## Meiotic recombination protein REC8 homolog (REC8) in Homo sapiens [O95072]

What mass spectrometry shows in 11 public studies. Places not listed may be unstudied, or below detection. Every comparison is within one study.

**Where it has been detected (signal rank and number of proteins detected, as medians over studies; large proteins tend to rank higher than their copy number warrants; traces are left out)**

- SH-SY5Y cells — #5700 of 9400 (3 studies, 3100 to 5900)
- Merkel cell carcinoma xenograft tumor (Homo sapiens with Mus musculus) — #7000 of 11000 (1 study)

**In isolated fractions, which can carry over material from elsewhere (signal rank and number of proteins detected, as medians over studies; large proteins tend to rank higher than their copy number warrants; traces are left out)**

- blood serum, depleted of abundant proteins — #180 of 980 (2 studies, 120 to 240)

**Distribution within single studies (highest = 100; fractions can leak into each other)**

- COG-LL-356h cells 100, PF-382 cells 97, CCRF-SB cells 97, Kasumi-9 cells 88, down to COG-LL-394h cells 17

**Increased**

- EBV infection (2 days) vs uninfected [primary B cells isolated from human peripheral blood and cultured]: 1.6x (n=3)
- EBV infection (4 days) vs uninfected [primary B cells isolated from human peripheral blood and cultured]: 3.9x (n=3)
- EBV infection (7 days) vs uninfected [primary B cells isolated from human peripheral blood and cultured]: 3.5x (n=3)
- EBV infection (14 days) vs uninfected [primary B cells isolated from human peripheral blood and cultured]: 2.7x (n=3)
- EBV infection (28 days) vs uninfected [primary B cells isolated from human peripheral blood and cultured]: 2.9x (n=3)
- day 18 vs day 0 of neuronal induction, 3D culture [human ReNcell neural stem cells differentiated into neurons]: 1.6x (n=2)
- differentiation for 10 days vs undifferentiated, wild type [human SH-SY5Y neuroblastoma cells]: 2x (n=3)
- 2% DMSO vs N2B27 medium without DMSO [human naive pluripotent stem cells differentiated in 2D culture toward trophectoderm]: 1.7x

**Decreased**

- day 3 vs day 0 of neuronal induction, 2D culture [human ReNcell neural stem cells differentiated into neurons]: 1.8x (n=2)
- day 8 vs day 0 of neuronal induction, 2D culture [human ReNcell neural stem cells differentiated into neurons]: 1.6x (n=2)
- FT671 vs DMSO, undifferentiated [human SH-SY5Y neuroblastoma cells]: 2.9x (n=3)